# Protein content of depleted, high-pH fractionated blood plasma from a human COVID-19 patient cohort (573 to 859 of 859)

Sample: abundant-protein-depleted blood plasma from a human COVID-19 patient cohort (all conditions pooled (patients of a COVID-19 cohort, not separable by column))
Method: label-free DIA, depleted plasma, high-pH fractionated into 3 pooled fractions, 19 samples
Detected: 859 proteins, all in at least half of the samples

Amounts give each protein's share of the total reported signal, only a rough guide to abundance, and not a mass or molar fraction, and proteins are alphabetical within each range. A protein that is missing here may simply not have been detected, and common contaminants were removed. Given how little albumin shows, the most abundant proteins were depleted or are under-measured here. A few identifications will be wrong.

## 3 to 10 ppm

| Symbol | Protein id | Name |
| --- | --- | --- |
| ACTN4 | O43707 | Alpha-actinin-4 |
| ACY1 | Q03154 | Aminoacylase-1 |
| ADGRL4 | Q9HBW9 | Adhesion G protein-coupled receptor L4 |
| AGRN | O00468 | Agrin |
| AK1 | P00568 | Adenylate kinase isoenzyme 1 |
| ALAD | P13716 | Delta-aminolevulinic acid dehydratase |
| ANK1 | P16157 | Ankyrin-1 |
| ANXA2 | P07355 | Annexin A2 |
| ARF3/ARF1 | P61204 | ADP-ribosylation factor 3 |
| ARHGDIA | P52565 | Rho GDP-dissociation inhibitor 1 |
| ARPC1B | O15143 | Actin-related protein 2/3 complex subunit 1B |
| ARPC2 | O15144 | Actin-related protein 2/3 complex subunit 2 |
| ARPC4 | P59998 | Actin-related protein 2/3 complex subunit 4 |
| ARPC5 | O15511 | Actin-related protein 2/3 complex subunit 5 |
| CAND1 | Q86VP6 | Cullin-associated NEDD8-dissociated protein 1 |
| CAPZA1 | P52907 | F-actin-capping protein subunit alpha-1 |
| CAPZB | P47756 | F-actin-capping protein subunit beta |
| CD59 | P13987 | CD59 glycoprotein |
| CDHR5 | Q9HBB8 | Cadherin-related family member 5 |
| CILP2 | Q8IUL8 | Cartilage intermediate layer protein 2 |
| CLEC11A | Q9Y240 | C-type lectin domain family 11 member A |
| CLTC | Q00610 | Clathrin heavy chain 1 |
| COL15A1 | P39059 | Collagen alpha-1(XV) chain |
| COL6A2 | P12110 | Collagen alpha-2(VI) chain |
| CORO1C | Q9ULV4 | Coronin-1C |
| CR2 | P20023 | Complement receptor type 2 |
| CSRP1 | P21291 | Cysteine and glycine-rich protein 1 |
| CTTN | Q14247 | Src substrate cortactin |
| DAG1 | Q14118 | Dystroglycan 1 |
| DDT | P30046 | D-dopachrome decarboxylase |
| DKK3 | Q9UBP4 | Dickkopf-related protein 3 |
| DOK2 | O60496 | Docking protein 2 |
| ENTPD5 | O75356 | Nucleoside diphosphate phosphatase ENTPD5 |
| EPB42 | P16452 | Protein 4.2 |
| EPHA4 | P54764 | Ephrin type-A receptor 4 |
| ESD | P10768 | S-formylglutathione hydrolase |
| EXT2 | Q93063 | Exostosin-2 |
| FBN1 | P35555 | Fibrillin-1 |
| G6PD | P11413 | Glucose-6-phosphate 1-dehydrogenase |
| GDI1 | P31150 | Rab GDP dissociation inhibitor alpha |
| GGT3P/GGT1/GGT2P | A6NGU5 | Putative glutathione hydrolase 3 proenzyme |
| GLIPR2 | Q9H4G4 | Golgi-associated plant pathogenesis-related protein 1 |
| GP1BB | P13224 | Platelet glycoprotein Ib beta chain |
| GSS | P48637 | Glutathione synthetase |
| H1-5 | P16401 | Histone H1.5 |
| HEG1 | Q9ULI3 | Protein HEG homolog 1 |
| HLA-C | P10321 | HLA class I histocompatibility antigen, C alpha chain |
| HSD17B4 | P51659 | Peroxisomal multifunctional enzyme type 2 |
| HSPE1 | P61604 | 10 kDa heat shock protein, mitochondrial |
| HTRA1 | Q92743 | Serine protease HTRA1 |
| HYAL1 | Q12794 | Hyaluronidase-1 |
| IGDCC4 | Q8TDY8 | Immunoglobulin superfamily DCC subclass member 4 |
| IGHV1-2 | P23083 | Immunoglobulin heavy variable 1-2 |
| IGLV2-18 | A0A075B6J9 | Immunoglobulin lambda variable 2-18 |
| IGLV3-25 | P01717 | Immunoglobulin lambda variable 3-25 |
| IHH | Q14623 | Indian hedgehog protein |
| IL1R2 | P27930 | Interleukin-1 receptor type 2 |
| INHBE | P58166 | Inhibin beta E chain |
| ITGA2 | P17301 | Integrin alpha-2 |
| ITM2B | Q9Y287 | Integral membrane protein 2B |
| JUP | P14923 | Junction plakoglobin |
| KIF2A | O00139 | Kinesin-like protein KIF2A |
| KRTDAP | P60985 | Keratinocyte differentiation-associated protein |
| LAP3 | P28838 | Cytosol aminopeptidase |
| LEP | P41159 | Leptin |
| LGALSL | Q3ZCW2 | Galectin-related protein |
| LILRA2 | Q8N149 | Leukocyte immunoglobulin-like receptor subfamily A member 2 |
| LSAMP | Q13449 | Limbic system-associated membrane protein |
| MEGF9 | Q9H1U4 | Multiple epidermal growth factor-like domains protein 9 |
| MENT | Q9BUN1 | Protein MENT |
| MSLN | Q13421 | Mesothelin |
| MTTP | P55157 | Microsomal triglyceride transfer protein large subunit |
| NENF | Q9UMX5 | Neudesin |
| NPEPPS | P55786 | Puromycin-sensitive aminopeptidase |
| PCDH18 | Q9HCL0 | Protocadherin-18 |
| PLA2G15 | Q8NCC3 | Lysosomal phospholipase A and acyltransferase |
| PRSS12 | P56730 | Neurotrypsin |
| PSMA2 | P25787 | Proteasome subunit alpha type-2 |
| PSMB1 | P20618 | Proteasome subunit beta type-1 |
| PSMB4 | P28070 | Proteasome subunit beta type-4 |
| PSMB6 | P28072 | Proteasome subunit beta type-6 |
| PSME1 | Q06323 | Proteasome activator complex subunit 1 |
| PTK7 | Q13308 | Inactive tyrosine-protein kinase 7 |
| PTPRK | Q15262 | Receptor-type tyrosine-protein phosphatase kappa |
| PTPRZ1 | P23471 | Receptor-type tyrosine-protein phosphatase zeta |
| PYGB | P11216 | Glycogen phosphorylase, brain form |
| RAB27B | O00194 | Ras-related protein Rab-27B |
| RAN | P62826 | GTP-binding nuclear protein Ran |
| REG1A | P05451 | Lithostathine-1-alpha |
| RNASE3 | P12724 | Eosinophil cationic protein |
| RPIA | P49247 | Ribose-5-phosphate isomerase |
| RTN4 | Q9NQC3 | Reticulon-4 |
| S100A4 | P26447 | Protein S100-A4 |
| SELP | P16109 | P-selectin |
| SIRPA | P78324 | Tyrosine-protein phosphatase non-receptor type substrate 1 |
| SLC38A10 | Q9HBR0 | Solute carrier family 38 member 10 |
| SMPDL3A | Q92484 | Cyclic GMP-AMP phosphodiesterase SMPDL3A |
| SSC5D | A1L4H1 | Soluble scavenger receptor cysteine-rich domain-containing protein SSC5D |
| SVEP1 | Q4LDE5 | Sushi, von Willebrand factor type A, EGF and pentraxin domain-containing protein 1 |
| TGFB1 | P01137 | Transforming growth factor beta-1 proprotein |
| TRHDE | Q9UKU6 | Thyrotropin-releasing hormone-degrading ectoenzyme |
| TSKU | Q8WUA8 | Tsukushi |
| TXNDC5 | Q8NBS9 | Thioredoxin domain-containing protein 5 |
| TYMP | P19971 | Thymidine phosphorylase |
| UBE2N | P61088 | Ubiquitin-conjugating enzyme E2 N |
| UMOD | P07911 | Uromodulin |
| VASP | P50552 | Vasodilator-stimulated phosphoprotein |
| VSIG4 | Q9Y279 | V-set and immunoglobulin domain-containing protein 4 |
| XPNPEP2 | O43895 | Xaa-Pro aminopeptidase 2 |

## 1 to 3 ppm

| Symbol | Protein id | Description |
| --- | --- | --- |
| ACTBL2 | Q562R1 | Beta-actin-like protein 2 |
| ADGRE5 | P48960 | Adhesion G protein-coupled receptor E5 |
| ANXA1 | P04083 | Annexin A1 |
| ANXA3 | P12429 | Annexin A3 |
| APEH | P13798 | Acylamino-acid-releasing enzyme |
| APP | P05067 | Amyloid-beta precursor protein |
| ARPC3 | O15145 | Actin-related protein 2/3 complex subunit 3 |
| ATP5F1B | P06576 | ATP synthase F(1) complex subunit beta, mitochondrial |
| BCAM | P50895 | Basal cell adhesion molecule |
| BIN2 | Q9UBW5 | Bridging integrator 2 |
| BLVRA | P53004 | Biliverdin reductase A |
| BMP1 | P13497 | Bone morphogenetic protein 1 |
| BPGM | P07738 | Bisphosphoglycerate mutase |
| C1QTNF5 | Q9BXJ0 | Complement C1q tumor necrosis factor-related protein 5 |
| CA3 | P07451 | Carbonic anhydrase 3 |
| CALU | O43852 | Calumenin |
| CANX | P27824 | Calnexin |
| CAPNS1 | P04632 | Calpain small subunit 1 |
| CAPZA2 | P47755 | F-actin-capping protein subunit alpha-2 |
| CBR1 | P16152 | Carbonyl reductase [NADPH] 1 |
| CCL14 | Q16627 | C-C motif chemokine 14 |
| CCT2 | P78371 | T-complex protein 1 subunit beta |
| CDH6 | P55285 | Cadherin-6 |
| CHAD | O15335 | Chondroadherin |
| CHIT1 | Q13231 | Chitotriosidase-1 |
| CILP | O75339 | Cartilage intermediate layer protein 1 |
| COL12A1 | Q99715 | Collagen alpha-1(XII) chain |
| COL1A1 | P02452 | Collagen alpha-1(I) chain |
| COL3A1 | P02461 | Collagen alpha-1(III) chain |
| COL4A2 | P08572 | Collagen alpha-2(IV) chain |
| COTL1 | Q14019 | Coactosin-like protein |
| CRELD1 | Q96HD1 | Protein disulfide isomerase CRELD1 |
| CTSB | P07858 | Cathepsin B |
| CTSH | P09668 | Pro-cathepsin H |
| CTSL | P07711 | Procathepsin L |
| DBI | P07108 | Acyl-CoA-binding protein |
| DMKN | Q6E0U4 | Dermokine |
| DMTN | Q08495 | Dematin |
| DNM1L | O00429 | Dynamin-1-like protein |
| DSC2 | Q02487 | Desmocollin-2 |
| ECM2 | O94769 | Extracellular matrix protein 2 |
| EEF1A1/EEF1A1P5 | P68104 | Elongation factor 1-alpha 1 |
| EHD3 | Q9NZN3 | EH domain-containing protein 3 |
| FBP1 | P09467 | Fructose-1,6-bisphosphatase 1 |
| FCGR3B | O75015 | Low affinity immunoglobulin gamma Fc region receptor III-B |
| FCRL5 | Q96RD9 | Fc receptor-like protein 5 |
| FGFBP2 | Q9BYJ0 | Fibroblast growth factor-binding protein 2 |
| FGFR4 | P22455 | Fibroblast growth factor receptor 4 |
| FN3K | Q9H479 | Fructosamine-3-kinase |
| GAS6 | Q14393 | Growth arrest-specific protein 6 |
| GKN1 | Q9NS71 | Gastrokine-1 |
| GLO1 | Q04760 | Lactoylglutathione lyase |
| GNB1/GNB2/GNB4 | P62873 | Guanine nucleotide-binding protein G(I)/G(S)/G(T) subunit beta-1 |
| GP6 | Q9HCN6 | Platelet glycoprotein VI |
| GPT | P24298 | Alanine aminotransferase 1 |
| GPX1 | P07203 | Glutathione peroxidase 1 |
| GUCA2A | Q02747 | Guanylin |
| HCK | P08631 | Tyrosine-protein kinase HCK |
| HNRNPA2B1 | P22626 | Heterogeneous nuclear ribonucleoproteins A2/B1 |
| HPD | P32754 | 4-hydroxyphenylpyruvate dioxygenase |
| HPSE | Q9Y251 | Heparanase |
| HSPA4 | P34932 | Heat shock 70 kDa protein 4 |
| HSPA9 | P38646 | Stress-70 protein, mitochondrial |
| IGHA2 | P01877 | Immunoglobulin heavy constant alpha 2 |
| IGHV1-69 | P01742 | Immunoglobulin heavy variable 1-69 |
| IGHV3-15 | A0A0B4J1V0 | Immunoglobulin heavy variable 3-15 |
| IGKV1-6 | A0A0C4DH72 | Immunoglobulin kappa variable 1-6 |
| ITGB2 | P05107 | Integrin beta-2 |
| KCTD12 | Q96CX2 | BTB/POZ domain-containing protein KCTD12 |
| L1CAM | P32004 | Neural cell adhesion molecule L1 |
| LAMA2 | P24043 | Laminin subunit alpha-2 |
| LASP1 | Q14847 | LIM and SH3 domain protein 1 |
| LDLR | P01130 | Low-density lipoprotein receptor |
| LGALS3 | P17931 | Galectin-3 |
| LSR | Q86X29 | Lipolysis-stimulated lipoprotein receptor |
| LTBP1 | Q14766 | Latent-transforming growth factor beta-binding protein 1 |
| MAN2B2 | Q9Y2E5 | Epididymis-specific alpha-mannosidase |
| MANBA | O00462 | Beta-mannosidase |
| MANSC1 | Q9H8J5 | MANSC domain-containing protein 1 |
| MIA3 | Q5JRA6 | Transport and Golgi organization protein 1 homolog |
| MMP3 | P08254 | Stromelysin-1 |
| MPST | P25325 | 3-mercaptopyruvate sulfurtransferase |
| MYL1 | P05976 | Myosin light chain 1/3, skeletal muscle isoform |
| MYOC | Q99972 | Myocilin |
| NAP1L1 | P55209 | Nucleosome assembly protein 1-like 1 |
| NOMO3/NOMO1/NOMO2 | P69849 | BOS complex subunit NOMO3 |
| NOTCH3 | Q9UM47 | Neurogenic locus notch homolog protein 3 |
| NRP2 | O60462 | Neuropilin-2 |
| PCBP1 | Q15365 | Poly(rC)-binding protein 1 |
| PDCD1LG2 | Q9BQ51 | Programmed cell death 1 ligand 2 |
| PDE5A | O76074 | cGMP-specific 3',5'-cyclic phosphodiesterase |
| PGAM1 | P18669 | Phosphoglycerate mutase 1 |
| PGLS | O95336 | 6-phosphogluconolactonase |
| PGLYRP1 | O75594 | Peptidoglycan recognition protein 1 |
| PGM1 | P36871 | Phosphoglucomutase-1 |
| PIGR | P01833 | Polymeric immunoglobulin receptor |
| PLS3 | P13797 | Plastin-3 |
| PLXDC1 | Q8IUK5 | Plexin domain-containing protein 1 |
| PM20D1 | Q6GTS8 | N-fatty-acyl-amino acid synthase/hydrolase PM20D1 |
| PPP1CA | P62136 | Serine/threonine-protein phosphatase PP1-alpha catalytic subunit |
| PSMB3 | P49720 | Proteasome subunit beta type-3 |
| PSMB5 | P28074 | Proteasome subunit beta type-5 |
| PSMB9 | P28065 | Proteasome subunit beta type-9 |
| PTPA | Q15257 | Serine/threonine-protein phosphatase 2A activator |
| PTPRB | P23467 | Receptor-type tyrosine-protein phosphatase beta |
| RAB10 | P61026 | Ras-related protein Rab-10 |
| RAB5C | P51148 | Ras-related protein Rab-5C |
| RAC2 | P15153 | Ras-related C3 botulinum toxin substrate 2 |
| RECK | O95980 | Reversion-inducing cysteine-rich protein with Kazal motifs |
| RETN | Q9HD89 | Resistin |
| RNASET2 | O00584 | Ribonuclease T2 |
| S100A11 | P31949 | Protein S100-A11 |
| S100A12 | P80511 | Protein S100-A12 |
| SEMA3F | Q13275 | Semaphorin-3F |
| SERPINB6 | P35237 | Serpin B6 |
| SERPINE1 | P05121 | Plasminogen activator inhibitor 1 |
| SHH | Q15465 | Sonic hedgehog protein |
| SLC2A3 | P11169 | Solute carrier family 2, facilitated glucose transporter member 3 |
| SLPI | P03973 | Antileukoproteinase |
| SPTA1 | P02549 | Spectrin alpha chain, erythrocytic 1 |
| TCN2 | P20062 | Transcobalamin-2 |
| TGFBR3 | Q03167 | Transforming growth factor beta receptor type 3 |
| TIMP2 | P16035 | Metalloproteinase inhibitor 2 |
| TMPO | P42167 | Lamina-associated polypeptide 2, isoforms beta/gamma |
| TXNDC15 | Q96J42 | Thioredoxin domain-containing protein 15 |
| UBE2V1 | Q13404 | Ubiquitin-conjugating enzyme E2 variant 1 |
| VAT1 | Q99536 | Synaptic vesicle membrane protein VAT-1 homolog |
| YWHAG | P61981 | 14-3-3 protein gamma |
| YWHAH | Q04917 | 14-3-3 protein eta |
| YWHAQ | P27348 | 14-3-3 protein theta |

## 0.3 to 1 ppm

| Gene | Protein id | Protein name |
| --- | --- | --- |
| ADH1B | P00325 | All-trans-retinol dehydrogenase [NAD(+)] ADH1B |
| ADH4 | P08319 | All-trans-retinol dehydrogenase [NAD(+)] ADH4 |
| AHNAK | Q09666 | Neuroblast differentiation-associated protein AHNAK |
| AK2 | P54819 | Adenylate kinase 2, mitochondrial |
| ALDOC | P09972 | Fructose-bisphosphate aldolase C |
| ALPL | P05186 | Alkaline phosphatase, tissue-nonspecific isozyme |
| ANTXR1 | Q9H6X2 | Anthrax toxin receptor 1 |
| ATIC | P31939 | Bifunctional purine biosynthesis protein ATIC |
| BHMT | Q93088 | Betaine--homocysteine S-methyltransferase 1 |
| BOC | Q9BWV1 | Brother of CDO |
| BPIFA1 | Q9NP55 | BPI fold-containing family A member 1 |
| CASP3 | P42574 | Caspase-3 |
| CBLN4 | Q9NTU7 | Cerebellin-4 |
| CDC42 | P60953 | Cell division control protein 42 homolog |
| CDH11 | P55287 | Cadherin-11 |
| CES2 | O00748 | Cocaine esterase |
| CPA1 | P15085 | Carboxypeptidase A1 |
| DPP7 | Q9UHL4 | Dipeptidyl peptidase 2 |
| DPT | Q07507 | Dermatopontin |
| FAM20A | Q96MK3 | Pseudokinase FAM20A |
| FBLN2 | P98095 | Fibulin-2 |
| GDA | Q9Y2T3 | Guanine deaminase |
| GPC1 | P35052 | Glypican-1 |
| GPNMB | Q14956 | Transmembrane glycoprotein NMB |
| IGHV3-72 | A0A0B4J1Y9 | Immunoglobulin heavy variable 3-72 |
| IGLV3-19 | P01714 | Immunoglobulin lambda variable 3-19 |
| ITGAM | P11215 | Integrin alpha-M |
| LILRB5 | O75023 | Leukocyte immunoglobulin-like receptor subfamily B member 5 |
| LIPG | Q9Y5X9 | Endothelial lipase |
| LYVE1 | Q9Y5Y7 | Lymphatic vessel endothelial hyaluronic acid receptor 1 |
| MADCAM1 | Q13477 | Mucosal addressin cell adhesion molecule 1 |
| NPC2 | P61916 | NPC intracellular cholesterol transporter 2 |
| PCDH1 | Q08174 | Protocadherin-1 |
| PKHD1L1 | Q86WI1 | Fibrocystin-L |
| PLIN3 | O60664 | Perilipin-3 |
| PSMB7 | Q99436 | Proteasome subunit beta type-7 |
| PXDN | Q92626 | Peroxidasin homolog |
| RAB14 | P61106 | Ras-related protein Rab-14 |
| RAD23B | P54727 | UV excision repair protein RAD23 homolog B |
| RHOA | P61586 | Transforming protein RhoA |
| SEMA3G | Q9NS98 | Semaphorin-3G |
| SNED1 | Q8TER0 | Sushi, nidogen and EGF-like domain-containing protein 1 |
| SPON1 | Q9HCB6 | Spondin-1 |
| SPP1 | P10451 | Osteopontin |
| TBCA | O75347 | Tubulin-specific chaperone A |
| TCN1 | P20061 | Transcobalamin-1 |
| TIE1 | P35590 | Tyrosine-protein kinase receptor Tie-1 |

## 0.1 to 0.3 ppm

| Gene | Accession | Protein |
| --- | --- | --- |
| LIPC | P11150 | Hepatic triacylglycerol lipase |